Title: Human brain microvascular endothelial cells after 24 h of 100 µM paraquat versus untreated

Paraquat is a widely used herbicide that redox-cycles to generate reactive oxygen species and is known to impair mitochondrial complex I. Primary human brain microvascular endothelial cells, a main component of the blood–brain barrier, were treated with 100 µM paraquat for 24 h and compared with cells given the water vehicle.

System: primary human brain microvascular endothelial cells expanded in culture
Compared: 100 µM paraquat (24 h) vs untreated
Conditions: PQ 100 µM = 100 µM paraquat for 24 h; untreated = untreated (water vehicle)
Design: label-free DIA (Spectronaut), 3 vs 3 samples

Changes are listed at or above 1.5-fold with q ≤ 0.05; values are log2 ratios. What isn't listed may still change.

Of 4793 proteins compared, 76 were higher and 63 lower in “PQ 100 µM” than in “untreated”.

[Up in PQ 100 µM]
CNOT6 CCR4-NOT transcription complex subunit 6 | +4.5, 2/2 agree
ARSA Arylsulfatase A | +3.4, 3/3 agree
MRC2 C-type mannose receptor 2 | +2.7, 3/3 agree
ARHGEF11 Rho guanine nucleotide exchange factor 11 | +2.1, 3/3 agree
BGN Biglycan | +2.1, 3/3 agree
ICAM1 Intercellular adhesion molecule 1 | +2.1, 3/3 agree
FKBP7 Peptidyl-prolyl cis-trans isomerase FKBP7 | +1.9, 3/3 agree
CLU Clusterin | +1.8, 3/3 agree
ARHGEF17 Rho guanine nucleotide exchange factor 17 | +1.8, 3/3 agree
MYH14 Myosin-14 | +1.7, 3/3 agree
CROT Peroxisomal carnitine O-octanoyltransferase | +1.6, 3/3 agree
FARP1 FERM, ARHGEF and pleckstrin domain-containing protein 1 | +1.5, 3/3 agree
VAV2 Guanine nucleotide exchange factor VAV2 | +1.5, 3/3 agree
CDH13 Cadherin-13 | +1.5, 3/3 agree
TLL2 Tolloid-like protein 2 | +1.5, 3/3 agree
ALDH1A1 Aldehyde dehydrogenase 1A1 | +1.4, 3/3 agree
HPSE Heparanase | +1.4, 3/3 agree
ABLIM1 Actin-binding LIM protein 1 | +1.4, 3/3 agree
PELO Protein pelota homolog | +1.2, 3/3 agree
TBCEL Tubulin-specific chaperone cofactor E-like protein | +1.2, 3/3 agree
CTGF | +1.2, 3/3 agree
FBLN1 Fibulin-1 | +1.2, 3/3 agree
GAA Lysosomal alpha-glucosidase | +1.1, 3/3 agree
DPP7 Dipeptidyl peptidase 2 | +1.1, 3/3 agree
LGALS9 Galectin-9 | +1.1, 3/3 agree
MAN2B1 Lysosomal alpha-mannosidase | +1.1, 3/3 agree
FN1 Fibronectin | +1.1, 3/3 agree
PACS1 Phosphofurin acidic cluster sorting protein 1 | +1.1, 3/3 agree
TSPAN6 Tetraspanin-6 | +1.0, 3/3 agree
ERMP1 Endoplasmic reticulum metallopeptidase 1 | +1.0, 3/3 agree
HLA-E HLA class I histocompatibility antigen, alpha chain E | +1.0, 3/3 agree
MACROD1 ADP-ribose glycohydrolase MACROD1 | +1.0, 3/3 agree
NUDT14 Uridine diphosphate glucose pyrophosphatase NUDT14 | +0.9, 3/3 agree
IGFBP4 Insulin-like growth factor-binding protein 4 | +0.9, 3/3 agree
ANO6 Anoctamin-6 | +0.9, 3/3 agree
TMEM106B Transmembrane protein 106B | +0.9, 3/3 agree
COL18A1 Collagen alpha-1(XVIII) chain | +0.9, 3/3 agree
KCTD12 BTB/POZ domain-containing protein KCTD12 | +0.9, 3/3 agree
CCDC93 Coiled-coil domain-containing protein 93 | +0.9, 3/3 agree
GUSB Beta-glucuronidase | +0.9, 3/3 agree
ACP2 Lysosomal acid phosphatase | +0.9, 3/3 agree
FCGRT IgG receptor FcRn large subunit p51 | +0.9, 3/3 agree
CAVIN2 Caveolae-associated protein 2 | +0.8, 3/3 agree
ALDH4A1 Delta-1-pyrroline-5-carboxylate dehydrogenase, mitochondrial | +0.8, 3/3 agree
CCNB1 G2/mitotic-specific cyclin-B1 | +0.8, 3/3 agree
ARSB Arylsulfatase B | +0.8, 3/3 agree
SCARB2 Lysosome membrane protein 2 | +0.8, 3/3 agree
EFEMP1 EGF-containing fibulin-like extracellular matrix protein 1 | +0.8, 3/3 agree
PRCP Lysosomal Pro-X carboxypeptidase | +0.8, 3/3 agree
PXDN Peroxidasin homolog | +0.8, 3/3 agree
LTA4H Leukotriene A-4 hydrolase | +0.8, 3/3 agree
NDRG4 Protein NDRG4 | +0.8, 3/3 agree
SOD2 Superoxide dismutase [Mn], mitochondrial | +0.8, 3/3 agree
STAT1 Signal transducer and activator of transcription 1-alpha/beta | +0.8, 3/3 agree
AGRN Agrin | +0.8, 3/3 agree
PTGFRN Prostaglandin F2 receptor negative regulator | +0.8, 3/3 agree
SGSH N-sulphoglucosamine sulphohydrolase | +0.7, 3/3 agree
AKR1C1 Aldo-keto reductase family 1 member C1 | +0.7, 3/3 agree
LGALS9B/LGALS9C Galectin-9B | +0.7, 3/3 agree
NAXE NAD(P)H-hydrate epimerase | +0.7, 3/3 agree
PSAP Prosaposin | +0.7, 3/3 agree
NID1 Nidogen-1 | +0.7, 3/3 agree
NPEPL1 Probable aminopeptidase NPEPL1 | +0.7, 3/3 agree
ALDH2 Aldehyde dehydrogenase, mitochondrial | +0.7, 3/3 agree
THBS1 Thrombospondin-1 | +0.7, 3/3 agree
ALDH6A1 Methylmalonate-semialdehyde/malonate-semialdehyde dehydrogenase [acylating], mitochondrial | +0.7, 3/3 agree
PDPR Pyruvate dehydrogenase phosphatase regulatory subunit, mitochondrial | +0.7, 3/3 agree
ITPR2 Inositol 1,4,5-trisphosphate-gated calcium channel ITPR2 | +0.7, 3/3 agree
DNASE2 Deoxyribonuclease-2-alpha | +0.7, 3/3 agree
PDCD4 Programmed cell death protein 4 | +0.7, 3/3 agree
AASS Alpha-aminoadipic semialdehyde synthase, mitochondrial | +0.6, 3/3 agree
SLC17A5 Sialin | +0.6, 3/3 agree
GLB1 Beta-galactosidase | +0.6, 3/3 agree
GRN Progranulin | +0.6, 3/3 agree
CAMK2D Calcium/calmodulin-dependent protein kinase type II subunit delta | +0.6, 3/3 agree
EPHX1 Epoxide hydrolase 1 | +0.6, 3/3 agree

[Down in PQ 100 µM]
C5orf51 | -3.9, 3/3 agree
FTSJ1 tRNA (cytidine(32)/guanosine(34)-2'-O)-methyltransferase | -3.8, 3/3 agree
KANK1 KN motif and ankyrin repeat domain-containing protein 1 | -3.4, 2/2 agree
NME7 Nucleoside diphosphate kinase homolog 7 | -2.9, 3/3 agree
DPH2 2-(3-amino-3-carboxypropyl)histidine synthase subunit 2 | -2.8, 3/3 agree
VAT1L Synaptic vesicle membrane protein VAT-1 homolog-like | -2.1, 3/3 agree
WDHD1 WD repeat and HMG-box DNA-binding protein 1 | -2.1, 3/3 agree
FBXO30 F-box only protein 30 | -2.1, 3/3 agree
HMGCS1 Hydroxymethylglutaryl-CoA synthase, cytoplasmic | -1.9, 3/3 agree
TMA16 Translation machinery-associated protein 16 | -1.9, 3/3 agree
SDHC Succinate dehydrogenase cytochrome b560 subunit, mitochondrial | -1.8, 3/3 agree
PLAT Tissue-type plasminogen activator | -1.8, 3/3 agree
TTC38 Tetratricopeptide repeat protein 38 | -1.8, 3/3 agree
ERAL1 GTPase Era, mitochondrial | -1.7, 3/3 agree
FADS2 Acyl-CoA 6-desaturase | -1.7, 3/3 agree
ACO1 Cytoplasmic aconitate hydratase | -1.6, 3/3 agree
RPUSD2 Pseudouridylate synthase RPUSD2 | -1.5, 2/2 agree
TARS2 Threonine--tRNA ligase, mitochondrial | -1.5, 3/3 agree
TK1 Thymidine kinase, cytosolic | -1.5, 3/3 agree
NDUFA12 NADH dehydrogenase [ubiquinone] 1 alpha subcomplex subunit 12 | -1.4, 3/3 agree
SPC24 Kinetochore protein Spc24 | -1.4, 3/3 agree
IDI1 Isopentenyl-diphosphate Delta-isomerase 1 | -1.3, 3/3 agree
SSSCA1 | -1.3, 3/3 agree
AARSD1 Alanyl-tRNA editing protein Aarsd1 | -1.3, 3/3 agree
MSMO1 Methylsterol monooxygenase 1 | -1.2, 3/3 agree
NCAPD2 Condensin complex subunit 1 | -1.2, 3/3 agree
CYP51A1 Lanosterol 14-alpha demethylase | -1.1, 3/3 agree
PHLDB1 Pleckstrin homology-like domain family B member 1 | -1.1, 3/3 agree
NDUFA7 NADH dehydrogenase [ubiquinone] 1 alpha subcomplex subunit 7 | -1.0, 3/3 agree
RIOK2 Serine/threonine-protein kinase RIO2 | -1.0, 3/3 agree
AARS | -1.0, 3/3 agree
ADI1 Acireductone dioxygenase | -1.0, 3/3 agree
SYAP1 Synapse-associated protein 1 | -1.0, 3/3 agree
TOE1 Target of EGR1 protein 1 | -1.0, 3/3 agree
TYMS Thymidylate synthase | -0.9, 3/3 agree
FDFT1 Squalene synthase | -0.9, 3/3 agree
ACO2 Aconitate hydratase, mitochondrial | -0.9, 3/3 agree
CDC123 Translation initiation factor eIF2 assembly protein | -0.9, 3/3 agree
DHCR24 Delta(24)-sterol reductase | -0.9, 3/3 agree
CD46 Membrane cofactor protein | -0.9, 3/3 agree
NDUFS8 NADH dehydrogenase [ubiquinone] iron-sulfur protein 8, mitochondrial | -0.9, 3/3 agree
PPAT Amidophosphoribosyltransferase | -0.9, 3/3 agree
ASNS Asparagine synthetase [glutamine-hydrolyzing] | -0.8, 3/3 agree
AXL Tyrosine-protein kinase receptor UFO | -0.8, 3/3 agree
ATP1B1 Sodium/potassium-transporting ATPase subunit beta-1 | -0.8, 3/3 agree
FRG1 Protein FRG1 | -0.8, 3/3 agree
SDHB Succinate dehydrogenase [ubiquinone] iron-sulfur subunit, mitochondrial | -0.8, 3/3 agree
ACAT2 Acetyl-CoA acetyltransferase, cytosolic | -0.8, 3/3 agree
UTP14A U3 small nucleolar RNA-associated protein 14 homolog A | -0.8, 3/3 agree
OPA1 Dynamin-like GTPase OPA1, mitochondrial | -0.8, 3/3 agree
AARS2 Alanine--tRNA ligase, mitochondrial | -0.7, 3/3 agree
SMC4 Structural maintenance of chromosomes protein 4 | -0.7, 3/3 agree
GIPC1 PDZ domain-containing protein GIPC1 | -0.7, 3/3 agree
NDUFA5 NADH dehydrogenase [ubiquinone] 1 alpha subcomplex subunit 5 | -0.7, 3/3 agree
FASN Fatty acid synthase | -0.7, 3/3 agree
YME1L1 ATP-dependent zinc metalloprotease YME1L1 | -0.7, 3/3 agree
DUT Deoxyuridine 5'-triphosphate nucleotidohydrolase, mitochondrial | -0.7, 3/3 agree
TSC22D2 TSC22 domain family protein 2 | -0.7, 3/3 agree
MCM5 DNA replication licensing factor MCM5 | -0.7, 3/3 agree
ACACA Acetyl-CoA carboxylase 1 | -0.7, 3/3 agree
ACSL4 Long-chain-fatty-acid--CoA ligase 4 | -0.6, 3/3 agree
SF3A2 Splicing factor 3A subunit 2 | -0.6, 3/3 agree
ZNF185 Zinc finger protein 185 | -0.6, 3/3 agree

Several cholesterol synthesis enzymes fall, including HMGCS1, IDI1, CYP51A1 and MSMO1, together with mitochondrial proteins such as SDHC and the complex I subunit NDUFA12. Among the proteins that rise are lysosomal proteins (the hydrolases ARSA, GAA and MAN2B1 and the membrane protein SCARB2), matrix and secreted proteins (biglycan, fibronectin, CTGF, thrombospondin-1), and the inflammatory adhesion molecule ICAM1. Lysosomal and secreted proteins as a whole tend to shift upward, which fits a broad stress response.